Tac3 (Tachykinin-3), Mus musculus

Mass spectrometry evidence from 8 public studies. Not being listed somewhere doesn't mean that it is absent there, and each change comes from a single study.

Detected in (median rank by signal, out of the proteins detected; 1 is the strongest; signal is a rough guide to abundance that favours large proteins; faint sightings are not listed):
• hypothalamus [rank 2100 of 7100 (2 studies, 1900 to 2200)]
• cerebrospinal fluid [rank 1300 of 2100 (2 studies, 1100 to 1500)]
• brain [rank 4700 of 8300 (3 studies, 3400 to 6100)]

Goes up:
• amniotic fluid of mouse fetuses; day 15 vs day 13: 1.7-fold (n=3)

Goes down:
• amniotic fluid of mouse fetuses; day 17 vs day 15: 20-fold (n=3)